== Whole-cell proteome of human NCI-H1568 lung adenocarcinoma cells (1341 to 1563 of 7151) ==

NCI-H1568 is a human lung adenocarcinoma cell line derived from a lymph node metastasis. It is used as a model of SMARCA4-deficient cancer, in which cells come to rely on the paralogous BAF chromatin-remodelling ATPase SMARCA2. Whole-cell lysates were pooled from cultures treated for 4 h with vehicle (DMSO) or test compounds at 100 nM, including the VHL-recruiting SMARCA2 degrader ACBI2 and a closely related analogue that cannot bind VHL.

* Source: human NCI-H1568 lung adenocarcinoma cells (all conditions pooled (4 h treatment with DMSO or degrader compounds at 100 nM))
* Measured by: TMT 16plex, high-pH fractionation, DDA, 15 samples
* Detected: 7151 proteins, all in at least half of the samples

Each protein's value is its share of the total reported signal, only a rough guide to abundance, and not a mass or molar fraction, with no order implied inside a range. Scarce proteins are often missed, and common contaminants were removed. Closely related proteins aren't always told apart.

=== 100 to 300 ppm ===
* L-aminoadipate-semialdehyde dehydrogenase-phosphopantetheinyl transferase (AASDHPPT) [Q9NRN7]
* ATP-binding cassette sub-family D member 3 (ABCD3) [P28288]
* Complex I assembly factor ACAD9, mitochondrial (ACAD9) [Q9H845]
* Cytosolic acyl coenzyme A thioester hydrolase (ACOT7) [O00154]
* Actin-like protein 6A (ACTL6A) [O96019]
* Adenosine deaminase (ADA) [P00813]
* Adenylosuccinate lyase (ADSL) [P30566]
* Agrin (AGRN) [O00468]
* Aldehyde dehydrogenase family 3 member A2 (ALDH3A2) [P51648]
* Ankyrin repeat domain-containing protein 17 (ANKRD17) [O75179]
* Anoctamin-6 (ANO6) [Q4KMQ2]
* AP-1 complex subunit mu-2 (AP1M2) [Q9Y6Q5]
* Set1/Ash2 histone methyltransferase complex subunit ASH2 (ASH2L) [Q9UBL3]
* Sodium/potassium-transporting ATPase subunit beta-3 (ATP1B3) [P54709]
* Ataxin-10 (ATXN10) [Q9UBB4]
* Ataxin-2 (ATXN2) [Q99700]
* Mitochondrial dicarboxylate carrier (B4DLN1)
* BAG family molecular chaperone regulator 2 (BAG2) [O95816]
* BAG family molecular chaperone regulator 3 (BAG3) [O95817]
* Bromodomain adjacent to zinc finger domain protein 2A (BAZ2A) [Q9UIF9]
* BRCA2 and CDKN1A-interacting protein (BCCIP) [Q9P287]
* Golgi-resident adenosine 3',5'-bisphosphate 3'-phosphatase (BPNT2) [Q9NX62]
* Calcium/calmodulin-dependent protein kinase type II subunit gamma (CAMK2G) [Q13555]
* Chromobox protein homolog 5 (CBX5) [P45973]
* CDK5 regulatory subunit-associated protein 3 (CDK5RAP3) [Q96JB5]
* Charged multivesicular body protein 4b (CHMP4B) [Q9H444]
* Lipid scramblase CLPTM1L (CLPTM1L) [Q96KA5]
* N-acylneuraminate cytidylyltransferase (CMAS) [Q8NFW8]
* UMP-CMP kinase (CMPK1) [P30085]
* COP9 signalosome complex subunit 2 (COPS2) [P61201]
* COP9 signalosome complex subunit 5 (COPS5) [Q92905]
* Coactosin-like protein (COTL1) [Q14019]
* Cleavage and polyadenylation specificity factor subunit 6 (CPSF6) [Q16630]
* Carnitine O-palmitoyltransferase 2, mitochondrial (CPT2) [P23786]
* Casein kinase I isoform alpha (CSNK1A1/CSNK1A1L) [P48729]
* Casein kinase II subunit alpha (CSNK2A1/CSNK2A3) [P68400]
* N(G),N(G)-dimethylarginine dimethylaminohydrolase 1 (DDAH1) [O94760]
* Dolichyl-diphosphooligosaccharide--protein glycosyltransferase 48 kDa subunit (DDOST) [P39656]
* Probable ATP-dependent RNA helicase DDX47 (DDX47) [Q9H0S4]
* Probable ATP-dependent RNA helicase DDX56 (DDX56) [Q9NY93]
* Density-regulated protein (DENR) [O43583]
* Dehydrogenase/reductase SDR family member 4 (DHRS4) [Q9BTZ2]
* Probable ATP-dependent RNA helicase DHX37 (DHX37) [Q8IY37]
* Dynein axonemal assembly factor 5 (DNAAF5) [Q86Y56]
* DnaJ homolog subfamily C member 8 (DNAJC8) [O75937]
* Dipeptidyl peptidase 9 (DPP9) [Q86TI2]
* Enoyl-CoA hydratase, mitochondrial (ECHS1) [P30084]
* Endothelial differentiation-related factor 1 (EDF1) [O60869]
* EH domain-containing protein 2 (EHD2) [Q9NZN4]
* EH domain-containing protein 4 (EHD4) [Q9H223]
* Translation initiation factor eIF2B subunit gamma (EIF2B3) [Q9NR50]
* Eukaryotic translation initiation factor 3 subunit F (EIF3F) [O00303]
* Eukaryotic translation initiation factor 4H (EIF4H) [Q15056]
* Echinoderm microtubule-associated protein-like 2 (EML2) [O95834]
* Epidermal growth factor receptor kinase substrate 8-like protein 2 (EPS8L2) [Q9H6S3]
* Endoplasmic reticulum resident protein 44 (ERP44) [Q9BS26]
* Exocyst complex component 2 (EXOC2) [Q96KP1]
* Exocyst complex component 7 (EXOC7) [Q9UPT5]
* FAS-associated factor 1 (FAF1) [Q9UNN5]
* Protein FAM107B (FAM107B) [Q9H098]
* Protein NOXP20 (FAM114A1) [Q8IWE2]
* Peptidyl-prolyl cis-trans isomerase FKBP9 (FKBP9) [O95302]
* Flotillin-1 (FLOT1) [O75955]
* Fibronectin type III domain-containing protein 3B (FNDC3B) [Q53EP0]
* UDP-glucose 4-epimerase (GALE) [Q14376]
* Rab GDP dissociation inhibitor alpha (GDI1) [P31150]
* Gamma-glutamylcyclotransferase (GGCT) [O75223]
* Guanine nucleotide-binding protein subunit alpha-11 (GNA11) [P29992]
* G-rich sequence factor 1 (GRSF1) [Q12849]
* Glutamate-rich WD repeat-containing protein 1 (GRWD1) [Q9BQ67]
* Glycogen synthase kinase-3 beta (GSK3B) [P49841]
* General transcription factor IIF subunit 2 (GTF2F2) [P13984]
* General transcription factor 3C polypeptide 4 (GTF3C4) [Q9UKN8]
* Histone acetyltransferase type B catalytic subunit (HAT1) [O14929]
* Histone deacetylase 2 (HDAC2) [Q92769]
* HEAT repeat-containing protein 3 (HEATR3) [Q7Z4Q2]
* Heterogeneous nuclear ribonucleoprotein H3 (HNRNPH3) [P31942]
* Protein Hook homolog 3 (HOOK3) [Q86VS8]
* Insulin-like growth factor 2 mRNA-binding protein 2 (IGF2BP2) [Q9Y6M1]
* Inositol polyphosphate 4-phosphatase type II (INPP4B) [O15327]
* Phosphatidylinositol 3,4,5-trisphosphate 5-phosphatase 2 (INPPL1) [O15357]
* Probable E3 ubiquitin-protein ligase IRF2BPL (IRF2BPL) [Q9H1B7]
* E3 ubiquitin-protein ligase Itchy homolog (ITCH) [Q96J02]
* Intersectin-1 (ITSN1) [Q15811]
* Lysine-specific demethylase 3B (KDM3B) [Q7LBC6]
* Kinesin-like protein KIF1B (KIF1B) [O60333]
* Chromosome-associated kinesin KIF4A (KIF4A) [O95239]
* Kynurenine--oxoglutarate transaminase 3 (KYAT3) [Q6YP21]
* La-related protein 4 (LARP4) [Q71RC2]
* DNA ligase 1 (LIG1) [P18858]
* DNA ligase 3 (LIG3) [P49916]
* Low-density lipoprotein receptor-related protein 2 (LRP2) [P98164]
* Large subunit GTPase 1 homolog (LSG1) [Q9H089]
* E3 ubiquitin-protein ligase listerin (LTN1) [O94822]
* Cell growth-regulating nucleolar protein (LYAR) [Q9NX58]
* Tyrosine-protein kinase Lyn (LYN) [P07948]
* Acyl-protein thioesterase 1 (LYPLA1) [O75608]
* MAP7 domain-containing protein 3 (MAP7D3) [Q8IWC1]
* Mediator of DNA damage checkpoint protein 1 (MDC1) [Q14676]
* Mediator of RNA polymerase II transcription subunit 23 (MED23) [Q9ULK4]
* DNA mismatch repair protein Mlh1 (MLH1) [P40692]
* U3 small nucleolar ribonucleoprotein protein MPP10 (MPHOSPH10) [O00566]
* Nucleosome assembly protein 1-like 4 (NAP1L4) [Q99733]
* Condensin complex subunit 2 (NCAPH) [Q15003]
* Neutral cholesterol ester hydrolase 1 (NCEH1) [Q6PIU2]
* NADH dehydrogenase [ubiquinone] flavoprotein 1, mitochondrial (NDUFV1) [P49821]
* E3 ubiquitin-protein ligase NEDD4 (NEDD4) [P46934]
* Serine/threonine-protein kinase Nek9 (NEK9) [Q8TD19]
* Negative elongation factor E (NELFE) [P18615]
* 60S ribosomal export protein NMD3 (NMD3) [Q96D46]
* Nucleolar protein 10 (NOL10) [Q9BSC4]
* Nucleolar protein 11 (NOL11) [Q9H8H0]
* Cytosolic purine 5'-nucleotidase (NT5C2) [P49902]
* 5'-nucleotidase domain-containing protein 1 (NT5DC1) [Q5TFE4]
* FMR1-interacting protein NUFIP2 (NUFIP2) [Q7Z417]
* Nucleoporin p54 (NUP54) [Q7Z3B4]
* Ornithine aminotransferase, mitochondrial (OAT) [P04181]
* Protein O-GlcNAcase (OGA) [O60502]
* UDP-N-acetylglucosamine--peptide N-acetylglucosaminyltransferase 110 kDa subunit (OGT) [O15294]
* Succinyl-CoA:3-ketoacid coenzyme A transferase 1, mitochondrial (OXCT1) [P55809]
* Serine/threonine-protein kinase OSR1 (OXSR1) [O95747]
* Polyadenylate-binding protein 2 (PABPN1) [Q86U42]
* Serine/threonine-protein kinase PAK 2 (PAK2) [Q13177]
* Poly(A) polymerase alpha (PAPOLA) [P51003]
* Bifunctional 3'-phosphoadenosine 5'-phosphosulfate synthase 2 (PAPSS2) [O95340]
* Poly(A)-specific ribonuclease PARN (PARN) [O95453]
* Protein mono-ADP-ribosyltransferase PARP9 (PARP9) [Q8IXQ6]
* Protein PBDC1 (PBDC1) [Q9BVG4]
* Pre-mRNA cleavage complex 2 protein Pcf11 (PCF11) [O94913]
* Pericentriolar material 1 protein (PCM1) [Q15154]
* Pyruvate dehydrogenase E1 component subunit beta, mitochondrial (PDHB) [P11177]
* PDZ and LIM domain protein 1 (PDLIM1) [O00151]
* Prefoldin subunit 2 (PFDN2) [Q9UHV9]
* 6-phosphogluconolactonase (PGLS) [O95336]
* PHD finger protein 3 (PHF3) [Q92576]
* Pleckstrin homology-like domain family B member 2 (PHLDB2) [Q86SQ0]
* Phosphatidylinositol-binding clathrin assembly protein (PICALM) [Q13492]
* Phosphatidylinositol 5-phosphate 4-kinase type-2 gamma (PIP4K2C) [Q8TBX8]
* Pleiotropic regulator 1 (PLRG1) [O43660]
* Pogo transposable element with ZNF domain (POGZ) [Q7Z3K3]
* DNA polymerase alpha catalytic subunit (POLA1) [P09884]
* Inorganic pyrophosphatase 2, mitochondrial (PPA2) [Q9H2U2]
* Peptidyl-prolyl cis-trans isomerase D (PPID) [Q08752]
* Protein phosphatase methylesterase 1 (PPME1) [Q9Y570]
* Serine/threonine-protein phosphatase 2A 55 kDa regulatory subunit B alpha isoform (PPP2R2A) [P63151]
* U4/U6 small nuclear ribonucleoprotein Prp31 (PRPF31) [Q8WWY3]
* Proteasome subunit alpha type-2 (PSMA2) [P25787]
* Proteasome subunit beta type-1 (PSMB1) [P20618]
* 26S proteasome non-ATPase regulatory subunit 10 (PSMD10) [O75832]
* Tyrosine-protein phosphatase non-receptor type 12 (PTPN12) [Q05209]
* Ras-related protein Rap-1b (RAP1B/RAP1BL) [P61224]
* E3 ubiquitin-protein ligase RBBP6 (RBBP6) [Q7Z6E9]
* RNA-binding protein 10 (RBM10) [P98175]
* RNA-binding protein 26 (RBM26) [Q5T8P6]
* RNA-binding protein 34 (RBM34) [P42696]
* Receptor expression-enhancing protein 5 (REEP5) [Q00765]
* RNA exonuclease 4 (REXO4) [Q9GZR2]
* Antiviral innate immune response receptor RIG-I (RIGI) [O95786]
* Receptor-interacting serine/threonine-protein kinase 1 (RIPK1) [Q13546]
* Large ribosomal subunit protein eL42 (RPL36A) [P83881]
* Small ribosomal subunit protein uS13 (RPS18) [P62269]
* Small ribosomal subunit protein eS27 (RPS27) [P42677]
* Ribosomal protein S6 kinase alpha-4 (RPS6KA4) [O75676]
* RNA 3'-terminal phosphate cyclase (RTCA) [O00442]
* Protein S100-A10 (S100A10) [P60903]
* Scaffold attachment factor B2 (SAFB2) [Q14151]
* Protein strawberry notch homolog 1 (SBNO1) [A3KN83]
* Protein SCAF11 (SCAF11) [Q99590]
* Protein SDA1 homolog (SDAD1) [Q9NVU7]
* Vesicle-trafficking protein SEC22b (SEC22B) [O75396]
* Protein transport protein Sec24A (SEC24A) [O95486]
* Actin-histidine N-methyltransferase (SETD3) [Q86TU7]
* Splicing factor 3A subunit 2 (SF3A2) [Q15428]
* Endophilin-B2 (SH3GLB2) [Q9NR46]
* SH3 domain-containing kinase-binding protein 1 (SH3KBP1) [Q96B97]
* Superkiller complex protein 2 (SKIC2) [Q15477]
* Mitochondrial 2-oxoglutarate/malate carrier protein (SLC25A11) [Q02978]
* Solute carrier family 2, facilitated glucose transporter member 3 (SLC2A3/SLC2A14) [P11169]
* Choline transporter-like protein 2 (SLC44A2) [Q8IWA5]
* SWI/SNF-related matrix-associated actin-dependent regulator of chromatin subfamily A member 2 (SMARCA2) [P51531]
* SWI/SNF-related matrix-associated actin-dependent regulator of chromatin subfamily E member 1 (SMARCE1) [Q969G3]
* Serine/threonine-protein kinase SMG1 (SMG1) [Q96Q15]
* WD40 repeat-containing protein SMU1 (SMU1) [Q2TAY7]
* U1 small nuclear ribonucleoprotein 70 kDa (SNRNP70) [P08621]
* Sorting nexin-5 (SNX5) [Q9Y5X3]
* Sepiapterin reductase (SPR) [P35270]
* Signal recognition particle 14 kDa protein (SRP14) [P37108]
* SRSF protein kinase 1 (SRPK1) [Q96SB4]
* Succinate--CoA ligase [GDP-forming] subunit beta, mitochondrial (SUCLG2) [Q96I99]
* SUN domain-containing protein 1 (SUN1) [O94901]
* Surfeit locus protein 4 (SURF4) [O15260]
* Transforming acidic coiled-coil-containing protein 1 (TACC1) [O75410]
* TATA-binding protein-associated factor 2N (TAF15) [Q92804]
* Transducin beta-like protein 2 (TBL2) [Q9Y4P3]
* FAST kinase domain-containing protein 4 (TBRG4) [Q969Z0]
* Transcription factor A, mitochondrial (TFAM) [Q00059]
* Tuftelin-interacting protein 11 (TFIP11) [Q9UBB9]
* Transmembrane 9 superfamily member 2 (TM9SF2) [Q99805]
* Transmembrane 9 superfamily member 3 (TM9SF3) [Q9HD45]
* Protein O-mannosyl-transferase TMTC3 (TMTC3) [Q6ZXV5]
* Transportin-3 (TNPO3) [Q9Y5L0]
* Mitochondrial import receptor subunit TOM34 (TOMM34) [Q15785]
* Mitochondrial import receptor subunit TOM40 homolog (TOMM40) [O96008]
* Tropomyosin alpha-1 chain (TPM1) [P09493]
* Pachytene checkpoint protein 2 homolog (TRIP13) [Q15645]
* Tumor susceptibility gene 101 protein (TSG101) [Q99816]
* Translin (TSN) [Q15631]
* Tetratricopeptide repeat protein 1 (TTC1) [Q99614]
* Tubulin--tyrosine ligase-like protein 12 (TTLL12) [Q14166]
* Splicing factor U2AF 35 kDa subunit (U2AF1) [Q01081]
* NEDD8-activating enzyme E1 catalytic subunit (UBA3) [Q8TBC4]
* Ubiquitin-protein ligase E3A (UBE3A) [Q05086]
* Ubiquitin conjugation factor E4 B (UBE4B) [O95155]
* Ubiquitin recognition factor in ER-associated degradation protein 1 (UFD1) [Q92890]
* Synaptic vesicle membrane protein VAT-1 homolog (VAT1) [Q99536]
* Vacuolar protein sorting-associated protein 26A (VPS26A) [O75436]
* Vacuolar protein sorting-associated protein VTA1 homolog (VTA1) [Q9NP79]
* Wings apart-like protein homolog (WAPL) [Q7Z5K2]
* WASH complex subunit 4 (WASHC4) [Q2M389]
* WD repeat-containing protein 44 (WDR44) [Q5JSH3]
* Exportin-4 (XPO4) [Q9C0E2]
* 5'-3' exoribonuclease 1 (XRN1) [Q8IZH2]
* YTH domain-containing family protein 3 (YTHDF3) [Q7Z739]